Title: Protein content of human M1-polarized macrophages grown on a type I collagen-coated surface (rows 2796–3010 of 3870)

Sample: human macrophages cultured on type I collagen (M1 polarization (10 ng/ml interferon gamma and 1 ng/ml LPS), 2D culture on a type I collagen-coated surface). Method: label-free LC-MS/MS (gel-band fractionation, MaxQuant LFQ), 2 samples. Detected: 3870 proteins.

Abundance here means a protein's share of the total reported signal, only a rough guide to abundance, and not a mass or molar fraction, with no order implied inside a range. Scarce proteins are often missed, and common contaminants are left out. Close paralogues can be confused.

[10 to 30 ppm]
* Alanine--tRNA ligase, mitochondrial (AARS2)
* 1-acyl-sn-glycerol-3-phosphate acyltransferase delta (AGPAT4)
* Dolichyl-phosphate beta-glucosyltransferase (ALG5)
* Ankyrin repeat domain-containing protein 13A (ANKRD13A)
* MICOS complex subunit MIC27 (APOOL)
* Rho guanine nucleotide exchange factor 10-like protein (ARHGEF10L)
* E3 ubiquitin-protein ligase ARIH1 (ARIH1)
* Armadillo repeat-containing protein 10 (ARMC10)
* Armadillo repeat-containing protein 8 (ARMC8)
* Cysteine protease ATG4B (ATG4B)
* Ataxin-2 (ATXN2)
* Lipid droplet-regulating VLDL assembly factor AUP1 (AUP1)
* Hematopoietic lineage cell-specific protein (B4DQ92)
* Double-stranded RNA-specific adenosine deaminase (B7Z8Y3)
* Bromodomain adjacent to zinc finger domain protein 1A (BAZ1A)
* Bcl-2-associated transcription factor 1 (BCLAF1)
* Dehydrogenase/reductase SDR family member 6 (BDH2)
* BRI3-binding protein (BRI3BP)
* C2 domain-containing protein 5 (C2CD5)
* Uncharacterized protein C3orf38 (C3orf38)
* UPF0598 protein C8orf82 (C8orf82)
* C9orf89
* Vacuolar fusion protein CCZ1 homolog (CCZ1/CCZ1B)
* CDKN2A-interacting protein (CDKN2AIP)
* Ceramide synthase 2 (CERS2)
* Choline/ethanolamine kinase (CHKB)
* Charged multivesicular body protein 5 (CHMP5)
* C-type lectin domain family 5 member A (CLEC5A)
* Clathrin heavy chain 2 (CLTCL1)
* Conserved oligomeric Golgi complex subunit 4 (COG4)
* Atypical kinase COQ8A, mitochondrial (COQ8A)
* Cleavage stimulation factor subunit 2 (CSTF2)
* Beta-catenin-like protein 1 (CTNNBL1)
* Lipoamide acyltransferase component of branched-chain alpha-keto acid dehydrogenase complex, mitochondrial (DBT)
* Protein DDI1 homolog 2 (DDI2)
* DENN domain-containing protein 3 (DENND3)
* Diacylglycerol kinase zeta (DGKZ)
* ATP-dependent DNA/RNA helicase DHX36 (DHX36)
* glutaminase (DKFZp686O15119)
* Protein Dr1 (DR1)
* Mitochondrial enolase superfamily member 1 (ENOSF1)
* Transcription and mRNA export factor ENY2 (ENY2)
* Exosome complex component MTR3 (EXOSC6)
* Acidic fibroblast growth factor intracellular-binding protein (FIBP)
* Folate receptor beta (FOLR2)
* Glutaryl-CoA dehydrogenase, mitochondrial (GCDH)
* Golgi integral membrane protein 4 (GOLIM4)
* Vesicle transport protein GOT1B (GOLT1B)
* G-protein coupled receptor 84 (GPR84)
* Glutathione S-transferase Mu 3 (GSTM3)
* Factor VII-activating protease (HABP2)
* HLA class I histocompatibility antigen, alpha chain E (HLA-E)
* HLA class I histocompatibility antigen, alpha chain F (HLA-F)
* High mobility group protein HMG-I/HMG-Y (HMGA1)
* 11-beta-hydroxysteroid dehydrogenase 1 (HSD11B1)
* Intercellular adhesion molecule 3 (ICAM3)
* Interferon regulatory factor 2-binding protein 2 (IRF2BP2)
* Protein jagunal homolog 1 (JAGN1)
* BTB/POZ domain-containing protein KCTD5 (KCTD5)
* Lysine-specific histone demethylase 1A (KDM1A)
* Uncharacterized protein KIAA0513 (KIAA0513)
* LanC-like protein 2 (LANCL2)
* LIM domain and actin-binding protein 1 (LIMA1)
* Endoplasmic reticulum junction formation protein lunapark (LNPK)
* Lipopolysaccharide-responsive and beige-like anchor protein (LRBA)
* Large ribosomal subunit protein uL2m (MRPL2)
* Large ribosomal subunit protein mL40 (MRPL40)
* Small ribosomal subunit protein mS33 (MRPS33)
* Bifunctional methylenetetrahydrofolate dehydrogenase/cyclohydrolase, mitochondrial (MTHFD2)
* Methylenetetrahydrofolate reductase (NADPH) (MTHFR)
* Myosin-7 (MYH7)
* Nuclear cap-binding protein subunit 2 (NCBP2)
* NADH dehydrogenase [ubiquinone] 1 beta subcomplex subunit 3 (NDUFB3)
* NADH dehydrogenase [ubiquinone] iron-sulfur protein 7, mitochondrial (NDUFS7)
* Ribosome quality control complex subunit NEMF (NEMF)
* Neudesin (NENF)
* Nicotinamide/nicotinic acid mononucleotide adenylyltransferase 1 (NMNAT1)
* Glucocorticoid receptor (NR3C1)
* N-terminal Xaa-Pro-Lys N-methyltransferase 1 (NTMT1)
* Diphosphoinositol polyphosphate phosphohydrolase 1 (NUDT3)
* Protein numb homolog (NUMB)
* Nucleoporin NUP188 (NUP188)
* Nucleoporin Nup37 (NUP37)
* Nuclear pore complex protein Nup88 (NUP88)
* Alpha-1-acid glycoprotein 2 (ORM2)
* Protein OS-9 (OS9)
* Oxysterol-binding protein-related protein 1 (OSBPL1A)
* Polyadenylate-binding protein-interacting protein 1 (PAIP1)
* Pantothenate kinase 2, mitochondrial (PANK2)
* 3',5'-cyclic-AMP phosphodiesterase 4A (PDE4A)
* [Pyruvate dehydrogenase (acetyl-transferring)] kinase isozyme 3, mitochondrial (PDK3)
* PDZ and LIM domain protein 7 (PDLIM7)
* Peroxisomal membrane protein PEX14 (PEX14)
* Glycerol-3-phosphate phosphatase (PGP)
* GPI-anchor transamidase (PIGK)
* Pleckstrin homology domain-containing family F member 2 (PLEKHF2)
* Polyribonucleotide nucleotidyltransferase 1, mitochondrial (PNPT1)
* DNA-directed RNA polymerases I, II, and III subunit RPABC1 (POLR2E)
* Serine/threonine-protein phosphatase 6 regulatory subunit 2 (PPP6R2)
* Ribonucleoprotein PTB-binding 1 (RAVER1)
* Mitochondrial Rho GTPase 1 (RHOT1)
* 2-iminobutanoate/2-iminopropanoate deaminase (RIDA)
* Rho family-interacting cell polarization regulator 1 (RIPOR1)
* GTP-binding protein Rit1 (RIT1)
* E3 ubiquitin-protein ligase RNF31 (RNF31)
* mRNA cap guanine-N(7) methyltransferase (RNMT)
* Protein SCAF11 (SCAF11)
* SCY1-like protein 2 (SCYL2)
* Splicing factor 3A subunit 2 (SF3A2)
* SID1 transmembrane family member 2 (SIDT2)
* Sigma non-opioid intracellular receptor 1 (SIGMAR1)
* Paired amphipathic helix protein Sin3a (SIN3A)
* Adenosine 3'-phospho 5'-phosphosulfate transporter 1 (SLC35B2)
* Sodium/calcium exchanger 1 (SLC8A1)
* Mothers against decapentaplegic homolog 2 (SMAD2)
* Leukosialin (SPN)
* Serine/arginine-rich splicing factor 10 (SRSF10/SRSF12)
* Signal transducer and activator of transcription 4 (STAT4)
* Metalloreductase STEAP3 (STEAP3)
* Sulfotransferase 1A4 (SULT1A4/SULT1A3)
* Symplekin (SYMPK)
* TBC1 domain family member 13 (TBC1D13)
* TBC1 domain family member 22A (TBC1D22A)
* Telomerase protein component 1 (TEP1)
* THO complex subunit 6 (THOC6)
* Mitochondrial import inner membrane translocase subunit Tim23 (TIMM23/TIMM23B)
* Mitochondrial import inner membrane translocase subunit Tim9 (TIMM9)
* Thymidine kinase 2, mitochondrial (TK2)
* Transmembrane protein 106A (TMEM106A)
* Transmembrane protein 106B (TMEM106B)
* Transmembrane protein 115 (TMEM115)
* Transmembrane protein 192 (TMEM192)
* Transmembrane protein 209 (TMEM209)
* Transmembrane protein 245 (TMEM245)
* Transmembrane protein 87B (TMEM87B)
* Torsin-1A (TOR1A)
* Torsin-1A-interacting protein 2 (TOR1AIP2)
* CCA tRNA nucleotidyltransferase 1, mitochondrial (TRNT1)
* Tetratricopeptide repeat protein 1 (TTC1)
* Tetratricopeptide repeat protein 39B (TTC39B)
* Ubiquitin-fold modifier 1 (UFM1)
* Vacuolar protein sorting-associated protein 52 homolog (VPS52)
* Vacuolar protein sorting-associated protein 8 homolog (VPS8)
* Exportin-6 (XPO6)
* Zinc finger CCCH domain-containing protein 18 (ZC3H18)

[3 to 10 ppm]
* Protein ELYS (AHCTF1)
* Aryl hydrocarbon receptor (AHR)
* RAC-alpha serine/threonine-protein kinase (AKT1)
* AP-1 complex subunit sigma-1A (AP1S1)
* DCC-interacting protein 13-beta (APPL2)
* RNA helicase aquarius (AQR)
* Rho GTPase-activating protein 31 (ARHGAP31)
* Rho guanine nucleotide exchange factor 40 (ARHGEF40)
* Armadillo repeat-containing X-linked protein 3 (ARMCX3)
* Tyrosine-protein kinase BAZ1B (BAZ1B)
* Biorientation of chromosomes in cell division protein 1-like 1 (BOD1L1)
* ADP-ribosyl cyclase/cyclic ADP-ribose hydrolase 2 (BST1)
* UPF0696 protein C11orf68 (C11orf68)
* T-cell surface glycoprotein CD4 (CD4)
* C-type lectin domain family 4 member A (CLEC4A)
* COMM domain-containing protein 6 (COMMD6)
* Deoxycytidylate deaminase (DCTD)
* Derlin-2 (DERL2)
* D-aminoacyl-tRNA deacylase 1 (DTD1)
* Eukaryotic translation initiation factor 3 subunit J (EIF3J)
* Exocyst complex component 7 (EXOC7)
* Tumor necrosis factor receptor superfamily member 6 (FAS)
* Immunoglobulin alpha Fc receptor (FCAR)
* Ganglioside-induced differentiation-associated protein 2 (GDAP2)
* Glycerophosphodiester phosphodiesterase 1 (GDE1)
* 3-hydroxyanthranilate 3,4-dioxygenase (HAAO)
* Histone acetyltransferase type B catalytic subunit (HAT1)
* Adenosine 5'-monophosphoramidase HINT3 (HINT3)
* Uncharacterized protein KIAA2013 (KIAA2013)
* Mitotic spindle assembly checkpoint protein MAD1 (MAD1L1)
* Melanoma-associated antigen D2 (MAGED2)
* Dual specificity mitogen-activated protein kinase kinase 4 (MAP2K4)
* Microtubule-associated protein RP/EB family member 3 (MAPRE3)
* Alpha-1,6-mannosyl-glycoprotein 2-beta-N-acetylglucosaminyltransferase (MGAT2)
* Small ribosomal subunit protein mS23 (MRPS23)
* Small ribosomal subunit protein mS34 (MRPS34)
* Diphosphomevalonate decarboxylase (MVD)
* Neurofibromin (NF1)
* Neuropilin-1 (NRP1)
* Bis(5'-nucleosyl)-tetraphosphatase [asymmetrical] (NUDT2)
* OTU domain-containing protein 4 (OTUD4)
* Peptidyl-prolyl cis-trans isomerase NIMA-interacting 4 (PIN4)
* Membrane-associated phosphatidylinositol transfer protein 1 (PITPNM1)
* Pleckstrin homology domain-containing family O member 1 (PLEKHO1)
* GDP-fucose protein O-fucosyltransferase 1 (POFUT1)
* Serine/threonine-protein phosphatase 4 regulatory subunit 1 (PPP4R1)
* Prostaglandin reductase 3 (PTGR3)
* Pseudouridine-5'-phosphatase (PUDP)
* Splicing factor 3B subunit 4 (SF3B4)
* Equilibrative nucleoside transporter 1 (SLC29A1)
* Kanadaptin (SLC4A1AP)
* Sodium- and chloride-dependent taurine transporter (SLC6A6)
* Nonsense-mediated mRNA decay factor SMG8 (SMG8)
* Synaptosomal-associated protein 29 (SNAP29)
* Vinexin (SORBS3)
* Double-stranded RNA-binding protein Staufen homolog 1 (STAU1)
* Serine/threonine-protein kinase TAO1 (TAOK1)
* Mitochondrial import inner membrane translocase subunit Tim17-B (TIMM17B)
* Transmembrane emp24 domain-containing protein 4 (TMED4)
* Protein kish-A (TMEM167A)
* Mitochondrial import receptor subunit TOM34 (TOMM34)
* Transformer-2 protein homolog alpha (TRA2A)
* RING-type E3 ubiquitin transferase (TRIM22)
* Gamma-tubulin complex component 2 (TUBGCP2)
* Gamma-tubulin complex component 3 (TUBGCP3)
* Pantetheine hydrolase VNN2 (VNN2)
* Vacuolar protein sorting-associated protein 53 homolog (VPS53)
* Y-box-binding protein 3 (YBX3)
* Zinc finger protein 706 (ZNF706)
* Centromere/kinetochore protein zw10 homolog (ZW10)